**Tb927.7.4450 (SUMO-interacting motif-containing protein), Trypanosoma brucei**

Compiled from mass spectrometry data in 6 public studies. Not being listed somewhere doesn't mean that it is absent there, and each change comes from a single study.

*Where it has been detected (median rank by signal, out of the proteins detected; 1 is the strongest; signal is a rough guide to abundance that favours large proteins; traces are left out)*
bloodstream form [#1800 of 3900 (1 study)]
cultured cells [#2300 of 3700 (3 studies, 1300 to 2400)]

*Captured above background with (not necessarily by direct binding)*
streptavidin pull-downs from soluble fraction of Trypanosoma brucei procyclic cells | Y14-TurboID pull-down vs parental control | quantified only in Y14 (n=2)
mitochondria-enriched lysates of Trypanosoma brucei cells | TAC53 pull-down vs control pull-down | quantified only in TAC53 bait (n=3, technical repeats)